Title: REPIN1 DNA-binding protein REPIN1, Homo sapiens (entries 1 to 152 of 305)

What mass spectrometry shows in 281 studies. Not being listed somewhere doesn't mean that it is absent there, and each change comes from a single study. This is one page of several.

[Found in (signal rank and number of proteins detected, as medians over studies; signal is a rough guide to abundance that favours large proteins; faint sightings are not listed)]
HCCLM3 cells [rank 800 of 5800 (1 study)]
RC-K8 cells [rank 1600 of 7800 (1 study)]
JJN-3 cells [rank 1800 of 8400 (1 study)]
JeKo-1 cells [rank 1600 of 5500 (1 study)]
TEX cells [rank 1900 of 6800 (1 study)]
MDA-MB-435 cells [rank 1100 of 2000 (1 study)]
SW620 cells [rank 2000 of 6700 (4 studies, 1700 to 2500)]
CD34+ hematopoietic stem/progenitor cells [rank 2100 of 7000 (1 study)]
Merkel cell carcinoma xenograft tumor (Homo sapiens with Mus musculus) [rank 2700 of 11000 (1 study)]
AMO-1 cells [rank 1900 of 5300 (1 study)]
BT-474 cells [rank 2100 of 6100 (3 studies, 1200 to 5200)]
SK-BR-3 cells [rank 2000 of 5700 (2 studies, 1900 to 2100)]
SK-MEL-28 cells [rank 2900 of 11000 (1 study)]
MNT-1 cells [rank 1700 of 3600 (1 study)]
melanoma cells [rank 2600 of 7400 (1 study)]
patient-derived tumoroids [rank 2500 of 6600 (1 study)]
MD55A3 cells [rank 2600 of 7700 (1 study)]
SK-N-BE(2) cells [rank 2400 of 6600 (2 studies, 1300 to 3600)]
1321N1 cells [rank 3200 of 11000 (1 study)]
HK-2 cells (Homo sapiens with Severe acute respiratory syndrome coronavirus 2) [rank 2100 of 4300 (1 study)]
LS180 cells [rank 3300 of 11000 (1 study)]
brain organoids (Homo sapiens with Oropouche virus) [rank 2300 of 5200 (1 study)]
SCC13 cells [rank 2200 of 4400 (1 study)]
cancer cell lines [rank 2800 of 7300 (1 study)]
mesenchymal stem cells [rank 2900 of 7500 (1 study)]
K562 cells [rank 2700 of 6600 (16 studies, middle half 2500 to 3400)]
prostate tumor orthograft (Homo sapiens with Mus musculus) [rank 1800 of 3000 (1 study)]
H1792 cells [rank 1800 of 2900 (1 study)]
OPM-2 cells [rank 3100 of 8100 (1 study)]
RS4;11 cells [rank 2600 of 5800 (1 study)]
Hep3B2.1-7 cells [rank 2800 of 6600 (1 study)]
KM12L4a cells [rank 2600 of 5600 (1 study)]
92-1 cells [rank 1900 of 2900 (1 study)]
SW480 and SW620 cells [rank 2100 of 3700 (1 study)]
H460 cells [rank 2800 of 6500 (1 study)]
iPSC-derived neuronal cells [rank 3000 of 7600 (1 study)]
U937 cells [rank 2500 of 5400 (4 studies, 2300 to 3200)]
bone marrow plasma cells [rank 2200 of 3900 (1 study)]
MDA-MB-468 cells [rank 2900 of 6700 (3 studies, 2500 to 4400)]
MV4-11 cells [rank 2900 of 6700 (4 studies, 1500 to 5500)]
OCI-AML3 cells [rank 2500 of 5200 (2 studies, 2000 to 3100)]
PLB-985 cells [rank 2700 of 5900 (1 study)]
NCI-H929 cells [rank 3300 of 8500 (1 study)]
SNU-423 cells [rank 2900 of 6600 (1 study)]
MM6 cells [rank 2800 of 5900 (1 study)]
prostate cancer cells [rank 3500 of 9600 (1 study)]
T-ALL cells [rank 3100 of 7500 (1 study)]
HT-29 cells [rank 3500 of 9100 (3 studies, 1600 to 4500)]
PANC-1 cells [rank 3300 of 7800 (3 studies, 3100 to 4700)]
D283 Med cells [rank 3700 of 9600 (1 study)]
keratinocytes [rank 2500 of 4300 (1 study)]
RPMI-8226 cells [rank 3000 of 6200 (2 studies, 2400 to 3600)]
mammary xenograft tumor (Homo sapiens with Mus musculus) [rank 3500 of 8100 (1 study)]
Huh7 cells (Homo sapiens with Severe acute respiratory syndrome coronavirus 2) [rank 3000 of 5900 (2 studies, 2400 to 3500)]
T47D cells [rank 2900 of 5600 (1 study)]
UT-7 cells [rank 3000 of 5900 (1 study)]
imBMEP-A cells [rank 2300 of 3500 (1 study)]
cultured cancer cells [rank 3600 of 8300 (1 study)]
ML-2 cells [rank 3100 of 5800 (1 study)]
HMy2.C1R cells [rank 3600 of 7700 (1 study)]
AML cells [rank 3100 of 5700 (2 studies, 3000 to 3100)]
PSN1 cells [rank 3900 of 8900 (1 study)]
MDA-MB-231-LM2 cells [rank 3100 of 5600 (1 study)]
HPAC cells [rank 3200 of 6100 (1 study)]
Mono-Mac-6 cells [rank 3200 of 6000 (1 study)]
A549 cells (Homo sapiens with Influenza A virus) [rank 3900 of 8800 (2 studies, 3600 to 4100)]
mobilized peripheral blood CD34+ cells [rank 3800 of 8300 (1 study)]
MM.1S cells [rank 3100 of 5600 (8 studies, middle half 2600 to 3600)]
hESC-derived organoids [rank 3500 of 7200 (1 study)]
Panc 10.05 cells [rank 3100 of 5500 (1 study)]
cerebral organoids [rank 3600 of 7300 (2 studies, 3100 to 4100)]
A549 cells (Homo sapiens with Human adenovirus C serotype 5) [rank 3100 of 5600 (1 study)]
RKO cells [rank 3300 of 6300 (4 studies, 2300 to 3600)]
T-REx-293 cells [rank 4000 of 8900 (1 study)]
PL-21 cells [rank 3200 of 5700 (1 study)]
OCI-AML2 cells [rank 3100 of 5200 (2 studies, 2800 to 3400)]
HL-60 cells [rank 3100 of 5400 (3 studies, 1400 to 3600)]
BT-20 cells [rank 3900 of 8100 (1 study)]
22Rv1 cells [rank 3400 of 6000 (5 studies, 1800 to 3600)]
KM12C cells [rank 3600 of 6800 (1 study)]
NB4 cells [rank 3400 of 6000 (1 study)]
embryoid bodies [rank 4200 of 9000 (1 study)]
SK-N-SH cells (Homo sapiens with Severe acute respiratory syndrome coronavirus 2) [rank 3000 of 4600 (1 study)]
SEM cells [rank 4000 of 8100 (1 study)]
SK-MEL-2 cells [rank 3600 of 6600 (1 study)]
acute myeloid leukemia cells [rank 2900 of 4300 (1 study)]
PEO1 cells [rank 3500 of 6300 (1 study)]
embryonic stem cells [rank 4200 of 9000 (3 studies, 4200 to 4500)]
HEK293T cells (Homo sapiens with Severe acute respiratory syndrome coronavirus 2) [rank 3200 of 5200 (1 study)]
neural progenitor cells [rank 3800 of 7300 (3 studies, 3800 to 4500)]
SNU-C5 cells (Homo sapiens with Escherichia coli) [rank 4300 of 9100 (1 study)]
colon cancer cells [rank 3600 of 6100 (1 study)]
KMS-34 cells [rank 3100 of 4700 (1 study)]
Jurkat cells [rank 3900 of 7500 (4 studies, 1300 to 6400)]
293T cells [rank 4000 of 7600 (1 study)]
293T cells (Homo sapiens with Severe acute respiratory syndrome coronavirus 2) [rank 4000 of 7600 (1 study)]
cervical squamous cell carcinoma cells [rank 3700 of 6300 (1 study)]
A375 cells [rank 3500 of 5900 (4 studies, 2500 to 4200)]
KM12SM cells [rank 3800 of 6700 (1 study)]
HEK293T cells [rank 3900 of 7100 (12 studies, middle half 3200 to 4400)]
HAP1 cells [rank 4300 of 8600 (3 studies, 3600 to 5400)]
MOLT-4 cells [rank 3500 of 5600 (2 studies, 3300 to 3700)]
Ramos cells [rank 3800 of 6800 (1 study)]
SNU-C5 cells [rank 4100 of 8000 (1 study)]
MDA-MB-231 cells [rank 3900 of 7100 (8 studies, middle half 3400 to 4600)]
iPSC-derived neurons [rank 3600 of 6100 (2 studies, 2900 to 4400)]
Huh7 cells (Homo sapiens with MERS coronavirus) [rank 3900 of 6900 (1 study)]
MCF7 and T47D cells [rank 4000 of 7400 (1 study)]
MOLM-13 cells [rank 3600 of 5800 (3 studies, 2600 to 5100)]
A549-ACE2 cells (Homo sapiens with Severe acute respiratory syndrome coronavirus 2) [rank 3300 of 4800 (1 study)]
Kasumi-1 cells [rank 3600 of 5900 (1 study)]
LNCaP AI cells [rank 3900 of 6700 (1 study)]
Caco-2 cells [rank 3600 of 5800 (2 studies, 2200 to 5000)]
colorectal cancer organoids [rank 3800 of 6300 (2 studies, 3400 to 4200)]
NALM-6 cells [rank 4300 of 8100 (1 study)]
MCF-7 cells [rank 4200 of 7800 (9 studies, middle half 3900 to 4900)]
low-grade serous ovarian carcinoma cell lines [rank 3600 of 5500 (1 study)]
ME-1 cells [rank 3700 of 5800 (1 study)]
SW480 cells [rank 4300 of 7900 (5 studies, 2700 to 5500)]
EOL-1 cells [rank 3700 of 5900 (1 study)]
VCaP cells [rank 3800 of 6300 (2 studies, 3400 to 4300)]
MFM223 and MDA-MB-231 cells [rank 4100 of 6900 (1 study)]
HEL92.1.7 cells [rank 3700 of 5800 (1 study)]
A549 cells [rank 4400 of 8200 (6 studies, 3600 to 5000)]
lentoid bodies [rank 4600 of 8700 (1 study)]
HepG2 cells [rank 4300 of 7800 (8 studies, middle half 3500 to 4700)]
KG-1a cells [rank 3800 of 6000 (1 study)]
NB1 cells [rank 4500 of 8300 (2 studies, 4400 to 4500)]
HEK293 cells [rank 4200 of 7300 (15 studies, middle half 3800 to 5000)]
IMR-90 cells [rank 4600 of 8500 (1 study)]
leukemic stem/progenitor cells [rank 4400 of 7800 (1 study)]
MIA PaCa-2 cells [rank 4100 of 7000 (3 studies, 2300 to 5900)]
H441 cells [rank 4300 of 7600 (1 study)]
EBC-1 cells [rank 4200 of 7100 (1 study)]
Huh7 cells [rank 4400 of 7900 (6 studies, 2200 to 5400)]
HaCaT cells [rank 4800 of 9000 (2 studies, 4100 to 5500)]
SK-N-BE(2) cells (Homo sapiens with Human alphaherpesvirus 3) [rank 3800 of 5600 (1 study)]
iPSC-derived cardiac cells [rank 4200 of 6800 (1 study)]
SD-1 cells [rank 3800 of 5700 (1 study)]
SH-SY5Y cells [rank 4700 of 8400 (7 studies, 3900 to 5400)]
double-positive cells [rank 3900 of 5800 (1 study)]
iPSC-derived cardiomyocytes [rank 5300 of 11000 (1 study)]
A-498 cells [rank 4400 of 7400 (1 study)]
THP-1 cells [rank 4000 of 6100 (5 studies, 1800 to 4900)]
OCI-AML5 cells [rank 3900 of 5900 (1 study)]
HEK293 Flp-In cells [rank 4700 of 8400 (1 study)]
neurons [rank 3900 of 5800 (1 study)]
SW1463 cells [rank 4800 of 8600 (1 study)]
DLD-1 cells [rank 5000 of 9300 (2 studies, 4900 to 5100)]
MCF10A cells [rank 4500 of 7500 (2 studies, 3000 to 6000)]
A549-ACE2 cells [rank 4000 of 5700 (1 study)]
Caco-2 cells (Homo sapiens with Severe acute respiratory syndrome coronavirus 2) [rank 4100 of 6100 (2 studies, 3300 to 5000)]